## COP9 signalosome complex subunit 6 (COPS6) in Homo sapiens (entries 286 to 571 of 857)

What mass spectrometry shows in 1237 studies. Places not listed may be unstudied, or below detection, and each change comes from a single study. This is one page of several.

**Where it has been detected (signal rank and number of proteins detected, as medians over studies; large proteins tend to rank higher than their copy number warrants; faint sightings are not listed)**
iPSC-derived cortical neurons — #1600 of 5500 (2 studies, 1400 to 1700)
KURAMOCHI cells — #1500 of 5100 (1 study)
peripheral blood leukemia cells — #1600 of 5600 (3 studies, 1500 to 2200)
CD34+ hematopoietic stem/progenitor cells — #1800 of 7000 (1 study)
A549 cells (Homo sapiens with Influenza A virus) — #1800 of 7100 (4 studies, 1300 to 3800)
QBI-293 cells — #1800 of 7000 (1 study)
SCaBER cells — #1600 of 5400 (1 study)
fibroblasts (Homo sapiens with human cytomegalovirus) — #1700 of 6600 (1 study)
skin mast cells — #1200 of 2900 (1 study)
cerebellum — #1300 of 3700 (5 studies, 1000 to 1600)
RD cells (Homo sapiens with Enterovirus A71) — #1100 of 2600 (1 study)
bone marrow mesenchymal stromal cells — #1500 of 4800 (2 studies)
KM12C cells — #1800 of 6800 (1 study)
astrocytes — #1400 of 4000 (3 studies, 1200 to 1600)
brain microvascular endothelial cells — #1500 of 4900 (5 studies, 1300 to 1800)
bone marrow mesenchymal stem cells — #1400 of 4000 (3 studies, 850 to 1500)
KYSE-270 cells — #2000 of 8300 (1 study)
NCI-H838 cells — #1200 of 3100 (1 study)
SNU-C5 cells — #1900 of 8000 (1 study)
JSQ-3 cells — #1200 of 3300 (1 study)
iPSC-derived cardiac cells — #1800 of 6800 (1 study)
T cells — #1300 of 3700 (5 studies, 980 to 1900)
interventricular septum — #1600 of 5400 (1 study)
SW1990 cells — #1800 of 7000 (1 study)
brain — #1500 of 4700 (5 studies, 890 to 1700)
Caki-2 cells — #1200 of 3300 (1 study)
glioblastoma stem cells — #1300 of 3400 (1 study)
iPS cells — #1300 of 3400 (5 studies, 1100 to 1500)
DLD-1 cells — #1400 of 4200 (8 studies, middle half 1200 to 1500)
skeletal muscle fibers — #1000 of 2300 (4 studies, 880 to 1600)
MUTZ-3 cells — #1400 of 4200 (1 study)
CD34+ bone marrow cells — #1400 of 4100 (1 study)
seminal vesicle — #940 of 1800 (1 study)
skull bone marrow — #1400 of 4300 (1 study)
K562 cells — #1700 of 5900 (23 studies, middle half 1300 to 2300)
A549 cells (Homo sapiens with Simian adenovirus Y25 with Severe acute respiratory syndrome coronavirus 2) — #1800 of 6400 (1 study)
glioma stem cells — #1800 of 7000 (3 studies, 900 to 2700)
mobilized peripheral blood CD34+ cells — #2000 of 8300 (1 study)
MOLT-4 cells — #1600 of 5600 (2 studies, 1400 to 1900)
skeletal muscle myotubes — #1300 of 3400 (2 studies, 920 to 1700)
kidney organoids — #1400 of 3800 (2 studies, 1200 to 1500)
T24 cells — #1500 of 4400 (4 studies, 640 to 2500)
hTERT RPE-1 cells — #1900 of 7100 (3 studies, 1400 to 2000)
craniopharyngioma — #1300 of 3600 (1 study)
pancreas — #1500 of 4500 (5 studies, 1300 to 1800)
stem cell-derived cardiomyocyte aggregates — #1400 of 4000 (1 study)
aortic endothelial cells — #1700 of 6100 (2 studies, 1400 to 2100)
Ewing sarcoma cells — #1900 of 7300 (1 study)
MRC-5 cells (Homo sapiens with Simian adenovirus Y25 with Severe acute respiratory syndrome coronavirus 2) — #1700 of 5900 (1 study)
cartilage chondrocytes — #1200 of 3100 (1 study)
lung adenocarcinoma cells — #1900 of 7100 (2 studies, 1200 to 2500)
U-87 MG cells — #1600 of 5200 (4 studies, 1200 to 2300)
ECRF24 cells — #1300 of 3300 (1 study)
neuroepithelial stem cells — #1300 of 3200 (1 study)
MEG-01 cells — #1900 of 7300 (2 studies, 1700 to 2100)
olfactory bulb — #1200 of 3000 (2 studies, 870 to 1600)
KM12SM cells — #1800 of 6700 (1 study)
HepAD38 cells — #1500 of 4400 (1 study)
Huh7 cells — #1900 of 7200 (11 studies, middle half 1600 to 2200)
conventional CD4+ T cells — #1200 of 3000 (1 study)
melanoma — #1900 of 7300 (3 studies, 540 to 3100)
SW480 and SW620 cells — #1400 of 3700 (1 study)
MDA-MB-231-LM2 cells — #1700 of 5600 (1 study)
pancreatic β-like cell spheroids — #1100 of 2400 (1 study)
ovarian clear cell carcinoma cells — #1800 of 6100 (1 study)
prefrontal cortex — #910 of 1600 (3 studies, 680 to 2400)
Huh7 cells (Homo sapiens with Severe acute respiratory syndrome coronavirus 2) — #1700 of 5900 (2 studies, 1000 to 2400)
EA.hy926 cells — #2000 of 7900 (2 studies)
SK-HEP-1 cells — #1400 of 3600 (1 study)
A375 cells — #1800 of 6000 (13 studies, middle half 1600 to 2200)
embryonic stem cells — #1900 of 7100 (6 studies, 1100 to 3100)
HL-60 cells — #1700 of 5500 (4 studies, 820 to 2800)
CD8+ T cell clones — #1200 of 2800 (1 study)
LM3 cells — #1600 of 5300 (1 study)
A-498 cells — #1700 of 5300 (2 studies, 1400 to 1900)
RPTEC/TERT1 cells — #1300 of 3300 (2 studies)
fibroblasts (Homo sapiens with Murine respirovirus) — #1900 of 7300 (1 study)
cardiac fibroblasts — #1300 of 3200 (2 studies, 1000 to 1500)
GAMG cells — #1900 of 7000 (2 studies, 1800 to 2000)
MEL202 R625G-DEG cells — #2000 of 7900 (1 study)
cultured breast cell line — #1900 of 6900 (1 study)
HPDE cells — #1200 of 2500 (1 study)
neural stem cell spheroids — #1200 of 2600 (1 study)
bladder cancer cell lines — #1600 of 4900 (1 study)
A549 cells (Homo sapiens with Influenza B virus) — #1700 of 5300 (1 study)
enteroids — #1800 of 6300 (1 study)
Huh7 cells (Homo sapiens with SARS coronavirus) — #1800 of 6500 (1 study)
H4 cells — #1600 of 5100 (1 study)
colorectal cancer organoids — #1800 of 6200 (3 studies, 1400 to 2500)
LS1034 cells — #2000 of 7900 (1 study)
HaCaT cells — #1600 of 4900 (6 studies, 610 to 2600)
MDA-MB-231 cells — #1600 of 4700 (33 studies, middle half 1200 to 2000)
monocytes (Homo sapiens with Zika virus) — #1200 of 2800 (1 study)
MCF10A cells — #1600 of 4500 (10 studies, middle half 1400 to 1900)
low-density neutrophils — #1300 of 3200 (1 study)
hepatic stellate cells — #1900 of 6400 (1 study)
RPMI-8226 cells — #1800 of 6200 (2 studies, 1600 to 2000)
monocytes — #1200 of 2800 (1 study)
ACHN cells — #1400 of 3400 (1 study)
adrenal gland — #1800 of 6300 (3 studies, 1500 to 3500)
Huh7 xenograft tumor (Homo sapiens with Mus musculus) — #1500 of 4400 (1 study)
U251 cells — #1700 of 5400 (3 studies, 1700 to 4600)
SW1463 cells — #2200 of 8600 (1 study)
dermal lymphatic endothelial cells — #1600 of 4600 (1 study)
hTERT-BJ-5ta fibroblasts — #1100 of 2300 (1 study)
meninges — #1200 of 2800 (2 studies, 1200 to 1300)
right atrium — #1700 of 5200 (2 studies, 1600 to 1800)
A431/CCKBR cells — #1400 of 3500 (1 study)
MDA-MB-415 cells — #1500 of 4000 (1 study)
bronchial epithelial cells — #1600 of 4600 (2 studies, 1200 to 1900)
HepG2 cells — #1800 of 6000 (20 studies, middle half 1500 to 2300)
giant cell tumor of bone cells — #2000 of 7000 (1 study)
RKO cells — #1700 of 5200 (9 studies, middle half 1300 to 1900)
SK-N-BE(2) cells (Homo sapiens with Human alphaherpesvirus 3) — #1800 of 5600 (1 study)
A673 cells — #1800 of 5900 (2 studies, 1500 to 2100)
regulatory T cells — #1300 of 3100 (1 study)
pancreatic tumor — #2100 of 7600 (3 studies, 1600 to 2400)
head and neck squamous cell carcinoma tumor — #2300 of 9200 (1 study)
SU.86.86 cells — #2100 of 7900 (1 study)
CD3+ T cells — #1300 of 3100 (1 study)
NCI-H23 cells — #1800 of 6100 (2 studies)
exocrine pancreas parenchyma — #1800 of 5900 (1 study)
HFFF2 cells — #1900 of 6700 (1 study)
Caki-1 cells — #1400 of 3400 (1 study)
patient-derived glioblastoma cells — #1500 of 4100 (1 study)
adipose tissue mast cells — #1300 of 3000 (1 study)
infected red blood cells (Plasmodium falciparum with Homo sapiens) — #1000 of 1900 (1 study)
cortical neurons — #1100 of 2200 (1 study)
451Lu cells — #1500 of 4000 (1 study)
A549-ACE2 cells (Homo sapiens with Severe acute respiratory syndrome-related coronavirus) — #1800 of 5700 (1 study)
HFFF-TERT fibroblasts (Homo sapiens with human cytomegalovirus) — #1800 of 5800 (1 study)
monocyte-derived mature dendritic cells — #1500 of 3900 (1 study)
trophectoderm stem cells — #1300 of 3000 (1 study)
OCI-AML3 cells — #1600 of 4300 (3 studies, 1300 to 2200)
mature monocyte-derived dendritic cells — #1500 of 3800 (1 study)
THP-1 cells — #1800 of 5900 (13 studies, middle half 1500 to 1900)
H226 cells — #1300 of 3100 (1 study)
BT40 cells — #1600 of 4600 (1 study)
differentiated neurons — #1400 of 3200 (1 study)
upper respiratory tract swabs (Homo sapiens with Severe acute respiratory syndrome coronavirus 2) — #840 of 1200 (1 study)
skull — #1600 of 4200 (2 studies, 1400 to 1700)
breast tumor — #1500 of 4100 (7 studies, 1400 to 3200)
HEL cells — #1800 of 5500 (1 study)
amygdala — #1000 of 1700 (1 study)
HPAC cells — #1600 of 4300 (2 studies, 1300 to 1900)
Calu-3 cells (Homo sapiens with Severe acute respiratory syndrome coronavirus 2) — #2100 of 7400 (4 studies, 1300 to 2200)
jejunal mucosa — #1900 of 6400 (1 study)
Huh1 cells — #1900 of 5900 (2 studies, 1600 to 2100)
SQ20B cells — #1400 of 3200 (1 study)
skeletal muscle — #1100 of 2200 (13 studies, middle half 890 to 1400)
dermal microvascular endothelial cells — #2000 of 6700 (2 studies, 1900 to 2100)
Calu-3 cells — #2100 of 7400 (2 studies, 2000 to 2200)
A549 cells (Homo sapiens with Severe acute respiratory syndrome coronavirus 2) — #1600 of 4100 (4 studies, 1100 to 2600)
Ishikawa cells — #1800 of 5400 (2 studies, 1300 to 2300)
leukemic stem/progenitor cells — #2200 of 7800 (1 study)
HK-2 cells (Homo sapiens with Severe acute respiratory syndrome coronavirus 2) — #1600 of 4300 (1 study)
T47D cells — #1700 of 4800 (7 studies, 860 to 2100)
placenta — #1200 of 2500 (1 study)
anterior lens capsule — #1800 of 5500 (1 study)
HUVEC-CS cells — #1900 of 5900 (1 study)
LP-1 cells — #2200 of 8100 (1 study)
right atrial appendage — #1500 of 3900 (1 study)
blood platelets — #1200 of 2600 (4 studies, 780 to 1500)
luminal progenitor cells — #1900 of 5800 (1 study)
MelJuSo cells — #1700 of 5000 (2 studies, 1400 to 2100)
cancer cell lines — #2000 of 6900 (2 studies, 1900 to 2200)
H4 neuroglioma cells — #1400 of 3500 (1 study)
MCF7-TR cells — #1400 of 3100 (1 study)
cardiac microtissue — #1400 of 3300 (1 study)
Capan-2 cells — #1500 of 3700 (2 studies, 1400 to 1600)
astrocytes (Homo sapiens with Severe acute respiratory syndrome coronavirus 2) — #1800 of 5600 (1 study)
HSMM-C3 cells — #1600 of 4100 (1 study)
MRC-5 cells — #1700 of 4700 (2 studies, 1600 to 1800)
dorsolateral prefrontal cortex — #1300 of 2800 (1 study)
HFFF2 cells (Homo sapiens with Human betaherpesvirus 5) — #2000 of 6800 (1 study)
A549-ACE2 cells — #1900 of 5700 (3 studies, 1600 to 3500)
OVCAR-8 cells — #1900 of 6000 (3 studies, 1000 to 2300)
A549 cells — #2000 of 6300 (27 studies, middle half 1400 to 2400)
skin-derived mast cells — #1600 of 4100 (1 study)
choroid plexus organoids — #2000 of 6300 (1 study)
glioblastoma cells — #1800 of 5000 (6 studies, 960 to 2200)
GSC456 glioblastoma stem cells — #2100 of 7000 (1 study)
neuroblastoma cells — #1500 of 3800 (1 study)
pancreatic islets — #1700 of 4700 (3 studies, 1200 to 1800)
1BR3-hTERT cells — #2200 of 7400 (1 study)
THP-1 macrophages — #1800 of 5200 (6 studies, 1400 to 2600)
IMR-32 cells — #1400 of 3200 (1 study)
astrocytes (Homo sapiens with Human immunodeficiency virus 1 with Severe acute respiratory syndrome coronavirus 2) — #1900 of 5600 (1 study)
MCF-7 cells — #1700 of 4600 (30 studies, middle half 1200 to 2100)
iPSC-derived neural cells — #2300 of 8300 (1 study)
platelets — #1500 of 3500 (5 studies, 750 to 1600)
KGN cells — #1600 of 4100 (3 studies, 1400 to 1700)
HFE cells — #1000 of 1700 (1 study)
iPSC-derived astrocytes — #2100 of 6800 (4 studies, 1700 to 4200)
appendix — #1200 of 2000 (1 study)
AC16 cells — #2100 of 6500 (2 studies)
HEK293A cells — #1700 of 4400 (1 study)
GP2d cells — #2000 of 6200 (1 study)
H460 cells — #1800 of 4800 (2 studies, 1600 to 2000)
lymphoblastoid cells — #1600 of 3600 (2 studies, 1500 to 1600)
thymus — #1400 of 3100 (1 study)
granulosa cells — #1600 of 4000 (4 studies, 1300 to 2200)
lung — #1500 of 3400 (9 studies, middle half 1500 to 1700)
SUIT-2 cells — #1300 of 2500 (1 study)
MCF7 and T47D cells — #2200 of 7400 (1 study)
patient-derived tumoroids — #2100 of 6600 (1 study)
NALM-6 cells — #2400 of 8100 (1 study)
pericytes (Homo sapiens with Human immunodeficiency virus 1 with Severe acute respiratory syndrome coronavirus 2) — #2100 of 6500 (1 study)
NB4 cells — #1800 of 4900 (2 studies, 1400 to 2300)
Hs 766T cells — #1400 of 2700 (1 study)
mesenchymal stem cells — #1800 of 4800 (4 studies, 1300 to 2500)
lung tumor — #1800 of 4700 (5 studies, 1200 to 2600)
RCC4 cells — #2100 of 6300 (1 study)
midbrain organoids — #1700 of 4400 (2 studies, 880 to 2600)
bronchoalveolar lavage fluid — #1500 of 3200 (2 studies, 700 to 2300)
keratinocytes — #1700 of 4100 (6 studies, 1100 to 2600)
myospheres — #1300 of 2500 (1 study)
nasal epithelium ALI culture (Homo sapiens with Severe acute respiratory syndrome coronavirus 2) — #1700 of 4300 (1 study)
anus — #1300 of 2600 (1 study)
A549-ACE2 cells (Homo sapiens with Severe acute respiratory syndrome coronavirus 2) — #2000 of 5700 (3 studies, 1600 to 3500)
skin — #1600 of 3700 (7 studies, 880 to 2800)
chronic lymphocytic leukemia cells — #1600 of 3800 (3 studies, 1000 to 1800)
UT-7 cells — #2000 of 5900 (1 study)
alveolar type 2 epithelial cells — #1400 of 2600 (1 study)
Huh7 cells (Homo sapiens with MERS coronavirus) — #2200 of 6900 (1 study)
K029A cells — #2200 of 6600 (1 study)
pluripotent stem cell-derived neurons — #1700 of 4100 (1 study)
gastric cancer cell lines — #2300 of 7500 (1 study)
mature monocyte-derived dendritic cells (Homo sapiens with human herpesvirus 2) — #1700 of 3800 (1 study)
PL45 cells — #1300 of 2500 (1 study)
liver — #1900 of 4800 (17 studies, middle half 1600 to 2300)
kidney — #1600 of 3600 (4 studies, 1400 to 2400)
EOL-1 cells — #2100 of 5900 (1 study)
SCC13 cells — #1800 of 4400 (1 study)
DKFZ-BT66 cells — #2000 of 5700 (1 study)
AC16 cells (Homo sapiens with Severe acute respiratory syndrome coronavirus 2) — #1800 of 4400 (1 study)
adipose-derived stem cells — #1500 of 3100 (1 study)
glioblastoma primary cells — #1500 of 3200 (1 study)
SF188 cells — #1400 of 2800 (1 study)
LUHMES cells — #1900 of 4700 (2 studies, 1400 to 2300)
acute myeloid leukemia cells — #1800 of 4300 (1 study)
muscle-tendon tissue — #1500 of 3000 (1 study)
T-ALL cells — #2300 of 7500 (1 study)
nasal epithelium ALI culture — #1800 of 4300 (1 study)
DKFZ-BT40 cells — #2000 of 5600 (1 study)
bone marrow leukemic blasts — #1300 of 2200 (1 study)
U937 cells — #2100 of 5800 (5 studies, 1400 to 2600)
PeTa cells — #1700 of 3700 (1 study)
NCI-H292 cells — #1200 of 2000 (1 study)
meningioma — #1300 of 2100 (1 study)
SK-N-SH cells (Homo sapiens with Severe acute respiratory syndrome coronavirus 2) — #1900 of 4600 (1 study)
ReN-derived astrocytes — #1300 of 2300 (1 study)
SK-MEL-239 cells — #1900 of 4700 (1 study)
RERF-LC-KJ cells — #1600 of 3300 (1 study)
adipocytes — #1700 of 3700 (2 studies, 990 to 2400)
colon cancer cells — #2200 of 6100 (1 study)
tumor interstitial fluid — #1300 of 2200 (1 study)
PSN1 cells — #2600 of 8900 (1 study)
WPMY-1 cells — #1500 of 3100 (1 study)
SNU-423 cells — #2200 of 6600 (1 study)
SK-BR-3 cells — #2100 of 5600 (3 studies, 1900 to 2700)
colon goblet cells — #2300 of 6800 (1 study)
macrophages — #1700 of 3900 (1 study)
liver metastasis — #2300 of 7000 (1 study)
bile — #1300 of 2000 (2 studies, 1200 to 1300)
myotubes — #1400 of 2500 (3 studies, 1000 to 1700)
jejunal enterocytes — #2200 of 6200 (1 study)
pericytes (Homo sapiens with Severe acute respiratory syndrome coronavirus 2) — #2200 of 6500 (1 study)
colorectal tumor — #2000 of 5100 (4 studies, 1700 to 3600)
monocyte-derived mature dendritic cells (Homo sapiens with Human alphaherpesvirus 1) — #1700 of 3900 (1 study)
KM12L4a cells — #2100 of 5600 (1 study)
urinary bladder — #1900 of 4600 (1 study)
pancreatic ductal adenocarcinoma xenograft (Homo sapiens with Mus musculus) — #1500 of 2800 (1 study)
pancreatic cancer cells — #2300 of 7000 (2 studies, 950 to 3700)
thyroid — #1200 of 1900 (1 study)
coronary artery smooth muscle cells — #1700 of 3600 (2 studies, 1600 to 1700)
pancreatic cancer cell lines — #1700 of 3500 (1 study)
frontal lobe — #1500 of 3000 (1 study)
NT2-D1 cells — #1900 of 4800 (1 study)
air-liquid interface bronchial epithelial cultures (Homo sapiens with Rhinovirus C) — #1200 of 1900 (1 study)
high-grade glioma — #1700 of 3500 (2 studies, 1600 to 1700)
soleus muscle — #1900 of 4700 (2 studies, 1200 to 2600)
OCI-AML5 cells — #2200 of 5900 (1 study)
breast — #2300 of 6600 (2 studies, 2000 to 2600)
tear fluid — #1600 of 3100 (3 studies, 1500 to 2100)
MKN cells — #1300 of 2200 (1 study)